**PF3D7_0704800, Protein phosphatase PPM12, putative in Plasmodium falciparum [Q8IC22]**

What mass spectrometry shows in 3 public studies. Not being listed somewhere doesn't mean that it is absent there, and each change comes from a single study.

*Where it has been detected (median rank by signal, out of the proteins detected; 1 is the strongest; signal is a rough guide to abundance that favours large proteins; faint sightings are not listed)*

cultured cells (Plasmodium falciparum with Homo sapiens); rank 1300 of 2600 (1 study)
cultured cells; rank 2600 of 4100 (1 study)
gametocytes; rank 2700 of 4300 (1 study)

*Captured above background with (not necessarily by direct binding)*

PhIL1-BirA-GFP with biotin vs wild-type 3D7 with biotin, in streptavidin pull-downs from Plasmodium falciparum PfPhIL1-BirA-GFP blood-stage parasites vs streptavidin pull-downs from Plasmodium falciparum 3D7 blood-stage parasites: 2.3x (n=2)